== Pseudomonas aeruginosa PA1623 – Glutathione S-transferase ==

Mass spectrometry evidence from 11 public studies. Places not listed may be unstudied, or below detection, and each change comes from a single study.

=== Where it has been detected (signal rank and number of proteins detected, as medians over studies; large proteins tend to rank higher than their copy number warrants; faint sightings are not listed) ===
cultured cells [#850 of 2800 (9 studies, middle half 620 to 970)]
cultured cells (Pseudomonas aeruginosa with Pseudomonas phage phiKZ) [#970 of 3300 (1 study)]
intracellular in epithelial cells (Pseudomonas aeruginosa with Homo sapiens) [#2200 of 4200 (1 study)]
cultured cells (Pseudomonas aeruginosa with Pseudomonas phage WCHPA-P1) [#2100 of 3400 (1 study)]

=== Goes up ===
hydrogen peroxide (2 h) vs untreated 2 h control [Pseudomonas aeruginosa clinical isolate LESB58 grown in cation-adjusted Mueller-Hinton broth]: 1.5x (n=4)

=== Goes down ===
carbenicillin (4 h) vs untreated 4 h control [Pseudomonas aeruginosa clinical isolate LESB58 grown in cation-adjusted Mueller-Hinton broth]: 1.8x (n=4)

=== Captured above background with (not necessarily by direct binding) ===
heme probe IW02 vs DMSO [probe-labelled, biotin-enriched proteins from Pseudomonas aeruginosa PAO1 cells]: 2.2x (n=4)